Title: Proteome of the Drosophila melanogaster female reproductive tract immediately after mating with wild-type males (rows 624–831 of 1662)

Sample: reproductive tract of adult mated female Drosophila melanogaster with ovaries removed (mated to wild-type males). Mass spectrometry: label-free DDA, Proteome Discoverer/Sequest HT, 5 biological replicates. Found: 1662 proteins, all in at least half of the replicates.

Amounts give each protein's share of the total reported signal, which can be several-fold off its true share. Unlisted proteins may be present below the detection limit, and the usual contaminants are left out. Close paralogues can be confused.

- Sccpdh2 (RH49330p) | 120 ppm
- Tapdelta (Signal sequence receptor subunit delta) | 120 ppm
- Spn77Bb (Serpin 77Bb) | 120 ppm
- rgn (BcDNA.GH11973) | 120 ppm
- ogre (Innexin inx1) | 120 ppm
- RpS27A (Ubiquitin-ribosomal protein eS31 fusion protein) | 120 ppm
- 26-29-p (26-29kD-proteinase) | 120 ppm
- CG18067 (Uncharacterized protein, isoform A) | 120 ppm
- Letm1 (Mitochondrial proton/calcium exchanger protein) | 120 ppm
- Pfk (ATP-dependent 6-phosphofructokinase) | 110 ppm
- CG7349 (Succinate dehydrogenase [ubiquinone] iron-sulfur subunit, mitochondrial) | 110 ppm
- colt (Congested-like trachea protein) | 110 ppm
- by (Blistery, isoform A) | 110 ppm
- Dmel\CG31195 (MIP05539p) | 110 ppm
- CG5028 (Isocitrate dehydrogenase (NAD(+)) 3 non-catalytic subunit gamma, isoform D) | 110 ppm
- Prosalpha1 (Proteasome subunit alpha type-6) | 110 ppm
- Esyt2 (Extended synaptotagmin-like protein 2, isoform C) | 110 ppm
- Hrb27C (Heterogeneous nuclear ribonucleoprotein 27C) | 110 ppm
- CG11043 (Cytochrome c oxidase subunit 5B-like) | 110 ppm
- ImpL3 (L-lactate dehydrogenase) | 110 ppm
- Obp51a (Odorant binding protein c) | 100 ppm
- ERp44 (Endoplasmic reticulum protein 44, isoform A) | 100 ppm
- Pmm45A (Phosphoglucomutase 2a) | 100 ppm
- Nrx-IV (FI12817p) | 100 ppm
- CG16758 (Purine nucleoside phosphorylase) | 100 ppm
- yellow-d (GH10609p) | 100 ppm
- Nep2 (Neprilysin-2) | 100 ppm
- Dmel\CG5162 (FI01450p) | 100 ppm
- Est-6 (Esterase-6) | 100 ppm
- Gld (Glucose dehydrogenase [FAD, quinone]) | 100 ppm
- CG5718 (Succinate dehydrogenase [ubiquinone] flavoprotein subunit, mitochondrial) | 100 ppm
- Prosbeta7 (Proteasome subunit beta type-4) | 100 ppm
- baf (Barrier-to-autointegration factor) | 99 ppm
- Dmel\CG1674 (FI03013p) | 99 ppm
- Dmel\CG14257 (IP12874p) | 99 ppm
- Phgdh (GH03305p) | 99 ppm
- RpL34b (60S ribosomal protein L34) | 98 ppm
- parvin (GH23568p) | 98 ppm
- TwdlS (RT12701p1) | 98 ppm
- QIL1 (MICOS complex subunit MIC13 homolog QIL1) | 98 ppm
- Ar3 (BcDNA.GH10614) | 97 ppm
- Rpt3 (26S proteasome regulatory complex subunit p48A) | 97 ppm
- Galphao (G protein alpha o subunit) | 97 ppm
- coro (Coronin) | 97 ppm
- RpS21 (40S ribosomal protein S21) | 97 ppm
- BG642312 (BG642312, isoform A) | 96 ppm
- Cpr64Aa (Cuticular protein 64Aa) | 96 ppm
- Prx5 (Peroxiredoxin-5) | 96 ppm
- Mecr (Enoyl-[acyl-carrier-protein] reductase, mitochondrial) | 95 ppm
- anon-WO0140519.42 (GH12158p) | 95 ppm
- CHOp24 (CHOp24, isoform A) | 94 ppm
- Fit1 (Unc-112-related protein) | 94 ppm
- Sems (Seminase) | 94 ppm
- EG:22E5.5 (SD06560p) | 94 ppm
- alt (Aluminum tubes, isoform A) | 94 ppm
- BcDNA:RH70154 (FI09204p) | 94 ppm
- CG5554 (Thioredoxin-related transmembrane protein 1) | 94 ppm
- ergic53 (Ergic53, isoform A) | 93 ppm
- Dmel\CG1136 (GH27759p) | 93 ppm
- Prx3 (Thioredoxin-dependent peroxide reductase, mitochondrial) | 93 ppm
- hoip (Ribonucloprotein) | 93 ppm
- Dmel\CG14355 (GH11706p) | 92 ppm
- Dmel\CG4669 (FI09606p) | 92 ppm
- Strn-Mlck (Stretchin-Mlck, isoform S) | 92 ppm
- Mst98Ca (GH09231p) | 92 ppm
- CG6045 (Aldehyde oxidase 3, isoform A) | 92 ppm
- Dmel\CG34115 (GEO11031p1) | 91 ppm
- Rpn1 (26S proteasome non-ATPase regulatory subunit 2) | 91 ppm
- Ccp84Ag (Ccp84Ag) | 91 ppm
- Fer2LCH (Ferritin) | 90 ppm
- CG43057-RA (MIP06238p) | 90 ppm
- CG8959 (EF-hand domain containing 1.1) | 90 ppm
- CG10407 (Juvenile hormone binding protein 5, isoform A) | 89 ppm
- Ppi1 (GH12664p) | 88 ppm
- Fib (rRNA 2'-O-methyltransferase fibrillarin) | 88 ppm
- Tcp-1zeta (Chaperonin containing TCP1 subunit 6) | 88 ppm
- Fatp (Fatty acid transport protein 1, isoform A) | 88 ppm
- MSBP (LD12946p) | 87 ppm
- Lsd-2 (Lipid storage droplets surface-binding protein 2) | 87 ppm
- CG9485 (4-alpha-glucanotransferase) | 87 ppm
- Cyp9f2 (Probable cytochrome P450 9f2) | 85 ppm
- CG14095 (Uncharacterized protein) | 85 ppm
- Chro (Chromator, isoform A) | 84 ppm
- shrb (Charged multivesicular body protein 4) | 84 ppm
- CG32694 (Uncharacterized protein, isoform B) | 83 ppm
- emp (Epithelial membrane protein, isoform B) | 83 ppm
- CG7995 (Glycerol kinase) | 83 ppm
- stck (LIM domain-containing protein) | 83 ppm
- RpS15 (40S ribosomal protein S15) | 83 ppm
- mRpL12 (GM03767p) | 82 ppm
- Dmel\CG17919 (GH14494p) | 82 ppm
- CG2918 (EG:25E8.1 protein) | 81 ppm
- Rpt4 (Regulatory particle triple-A ATPase 4) | 81 ppm
- Vha100-1 (V-type proton ATPase subunit a) | 81 ppm
- Khc (Kinesin heavy chain) | 81 ppm
- Rpt2 (26S proteasome regulatory subunit 4) | 80 ppm
- CG3483 (CG3483 protein) | 80 ppm
- Prosalpha3 (Proteasome subunit alpha type-4) | 80 ppm
- Rpn6 (Regulatory particle non-ATPase 6, isoform C) | 80 ppm
- bor (ATPase family AAA domain-containing protein 3A homolog) | 79 ppm
- Dmel\CG7322 (RH57257p) | 79 ppm
- RpL29 (Large ribosomal subunit protein eL29) | 79 ppm
- CG42467 (Seminal fluid protein) | 79 ppm
- RpL38 (Large ribosomal subunit protein eL38) | 78 ppm
- CG5946 (NADH-cytochrome b5 reductase) | 78 ppm
- CG13887 (Endoplasmic reticulum transmembrane protein) | 78 ppm
- CG3640 (SCP domain-containing protein) | 78 ppm
- Rab1 (FI01544p) | 78 ppm
- CG34129 (Male accessory gland protein) | 78 ppm
- Cctgamma (T-complex protein 1 subunit gamma) | 78 ppm
- RpL37A (Large ribosomal subunit protein eL43) | 77 ppm
- CG5630 (Hadley, isoform B) | 77 ppm
- yps (LD37574p) | 77 ppm
- Prosalpha4 (Proteasome subunit alpha type-7-1) | 77 ppm
- Sord1 (Sorbitol dehydrogenase) | 76 ppm
- Rac2 (Rac2, isoform B) | 76 ppm
- alphaCop (Coatomer subunit alpha) | 76 ppm
- Ucrh (Cytochrome b-c1 complex subunit 6) | 76 ppm
- Dmel\CG3097 (RE43153p) | 75 ppm
- CG12973 (MIP05510p) | 74 ppm
- Kap-alpha3 (Importin subunit alpha) | 73 ppm
- CLIP-190 (Cytoplasmic linker protein 190, isoform W) | 73 ppm
- l(2)gl (Lethal(2) giant larvae protein) | 73 ppm
- CG34034 (Uncharacterized protein) | 73 ppm
- Cpr64Ab (Cuticular protein 64Ab) | 73 ppm
- yellow-c (Protein yellow) | 73 ppm
- NEST:bs01d10 (AT15479p) | 73 ppm
- CG7378 (Dual specificity protein phosphatase) | 72 ppm
- cact (NF-kappa-B inhibitor cactus) | 72 ppm
- CG10320 (Complex I-B12) | 72 ppm
- CG31522 (Elongation of very long chain fatty acids protein) | 72 ppm
- pug (C-1-tetrahydrofolate synthase, cytoplasmic) | 71 ppm
- fbp (Fructose-bisphosphatase) | 71 ppm
- RpS28b (40S ribosomal protein S28) | 71 ppm
- vir-1 (FI07211p) | 71 ppm
- Prx2540-2 (Peroxiredoxin 2540-2) | 71 ppm
- uif (Uninflatable, isoform C) | 71 ppm
- eIF2gamma (Eukaryotic translation initiation factor 2 subunit 3) | 70 ppm
- Nepl15 (FI07649p) | 70 ppm
- CG5873 (Curly Su) | 69 ppm
- Rpn2 (26S proteasome non-ATPase regulatory subunit 1) | 69 ppm
- Nc73EF (Neural conserved at 73EF, isoform F) | 69 ppm
- CG13047 (Cuticle protein 16.5) | 69 ppm
- flr (Actin-interacting protein 1) | 69 ppm
- Dmel\CG11267 (10 kDa heat shock protein, mitochondrial) | 68 ppm
- GILT1 (GILT-like protein 1) | 68 ppm
- Sfp38D (Seminal fluid protein 38D) | 68 ppm
- Glys (Glycogen [starch] synthase) | 68 ppm
- Fas3 (Fasciclin 3, isoform G) | 68 ppm
- CT28495 (GH22994p) | 67 ppm
- Rab2 (Ras-related protein Rab-2) | 67 ppm
- prtp (Thioredoxin domain-containing protein 5 homolog) | 67 ppm
- Dmel\CG7755 (FI08254p1) | 67 ppm
- smt3 (Small ubiquitin-related modifier) | 67 ppm
- Droj2 (DnaJ-like-2, isoform A) | 67 ppm
- pzg (LD15904p) | 67 ppm
- Rab11 (Rab11) | 67 ppm
- dSLC5A2 (GH10366p) | 67 ppm
- Mtch (LD43650p) | 66 ppm
- Neurochondrin (Neurochondrin homolog) | 66 ppm
- CG6262 (Trehalase) | 66 ppm
- inx2 (Innexin) | 65 ppm
- ctp (Dynein light chain 1, cytoplasmic) | 65 ppm
- Clc (Clathrin light chain) | 65 ppm
- Stoml2 (IP15825p) | 65 ppm
- Lcp65Ag1 (Larval cuticle protein 65Ag1) | 64 ppm
- Tsf2 (Transferrin 2) | 64 ppm
- Dmel\CG6180 (GH25425p) | 64 ppm
- Prosalpha5 (Proteasome subunit alpha type-5) | 64 ppm
- CG3085 (Tektin) | 64 ppm
- Spn77Bc (GH21475p) | 64 ppm
- Sec22 (EG:34F3.8 protein) | 64 ppm
- Spn28B (Serpin 28B, isoform A) | 64 ppm
- Pep (Zinc finger protein on ecdysone puffs) | 64 ppm
- Skel (Protein Skeletor, isoforms B/C) | 63 ppm
- CG7033 (CCT-beta) | 63 ppm
- MRP (Multidrug-Resistance like protein 1, isoform A) | 63 ppm
- CG32277 (Peptidase S1 domain-containing protein) | 62 ppm
- Tektin-C (Tektin) | 62 ppm
- Nipsnap (Protein NipSnap) | 62 ppm
- CG15891 (GH18658p) | 62 ppm
- PeriA (LD20793p) | 62 ppm
- vari (Varicose, isoform C) | 62 ppm
- CG3011 (Serine hydroxymethyltransferase) | 62 ppm
- MCU (Calcium uniporter protein, mitochondrial) | 62 ppm
- CG16712 (Immune induced molecule 33, isoform A) | 62 ppm
- Msr-110 (Msr-110, isoform C) | 62 ppm
- eIF3m (Eukaryotic translation initiation factor 3 subunit M) | 62 ppm
- Dmel\CG17121 (RH48101p) | 62 ppm
- rump (FI21236p1) | 62 ppm
- CtsL1 (Cathepsin L1) | 61 ppm
- Tctp (Translationally-controlled tumor protein homolog) | 61 ppm
- CG5548 (NADH dehydrogenase [ubiquinone] 1 beta subcomplex subunit 7) | 61 ppm
- Arlr (Endoribonuclease Arlr) | 61 ppm
- Rpt6 (26S proteasome regulatory subunit 8) | 61 ppm
- CNBP (CCHC-type zinc finger nucleic acid binding protein) | 61 ppm
- Ostgamma (GH11935p) | 60 ppm
- Dmel\CG5958 (MIP26555p1) | 60 ppm
- l(1)G0255 (Fumarate hydratase) | 60 ppm
- CG17838 (Syncrip, isoform J) | 60 ppm
- Fundc1 (RE45833p) | 59 ppm
- RpL36 (60S ribosomal protein L36) | 59 ppm
- Rcd7 (FI06002p) | 59 ppm
- Acat1 (Acetyl-CoA acetyltransferase 1, isoform A) | 59 ppm
- Sccpdh1 (AT14148p) | 59 ppm
- Ugt86Da (Glucuronosyltransferase) | 59 ppm
- Esp (Epidermal stripes and patches, isoform A) | 58 ppm
- loopin-1 (Cytosol aminopeptidase) | 58 ppm